== Skin fibroblasts from adult polyglucosan body disease patients versus healthy donors after starvation and glucose replenishment ==

Cultured skin fibroblasts from people with adult polyglucosan body disease (APBD) and from healthy donors were starved for 48 hours and then given glucose for 24 hours. This glycogen-burden protocol drives glycogen synthesis. APBD results from deficiency of the glycogen branching enzyme GBE1, so newly made glycogen is poorly branched and forms polyglucosan inclusions.

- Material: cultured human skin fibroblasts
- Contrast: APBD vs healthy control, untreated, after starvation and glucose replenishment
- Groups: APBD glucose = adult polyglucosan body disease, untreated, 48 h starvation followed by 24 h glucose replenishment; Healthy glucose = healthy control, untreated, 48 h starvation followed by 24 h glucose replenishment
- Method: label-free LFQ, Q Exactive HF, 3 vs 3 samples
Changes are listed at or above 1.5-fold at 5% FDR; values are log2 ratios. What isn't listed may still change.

Of 2803 proteins tested, none was higher and 4 lower in “APBD glucose” than in “Healthy glucose”.

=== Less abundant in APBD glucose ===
GBE1 (1,4-alpha-glucan-branching enzyme) [Q04446]: -2.1, q=0.01; CDH13 (Cadherin-13) [P55290]: -1.6, q=0.01; LMO7 (LIM domain only protein 7) [Q8WWI1]: -1.1, q=0.04; PFN2 (Profilin-2) [P35080]: -0.9, q=0.03.

GBE1 is the most reduced protein in patient cells, reflecting the causative branching enzyme deficiency. Cadherin-13, LIM domain only protein 7 and profilin-2 are also lower. Because patients and controls are different individuals, donor-to-donor variation in fibroblast lines may contribute to these differences.